CCDC81 (Coiled-coil domain-containing protein 81), Homo sapiens [Q6ZN84]

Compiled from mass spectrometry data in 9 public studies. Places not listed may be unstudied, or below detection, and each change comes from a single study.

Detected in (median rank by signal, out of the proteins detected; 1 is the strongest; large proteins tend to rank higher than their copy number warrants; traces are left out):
• pancreatic cancer cells  #430 of 6300 (1 study)
• sperm  #1100 of 2600 (7 studies, 550 to 2100)

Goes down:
• day 60 vs day 5 of maturation, wild type, in human iPSC-derived cardiomyocytes: quantified only in WT day 5 (n=3)
• day 60 vs day 5 of maturation, cTnC D65A mutant, in human iPSC-derived cardiomyocytes: quantified only in D65A day 5 (n=3)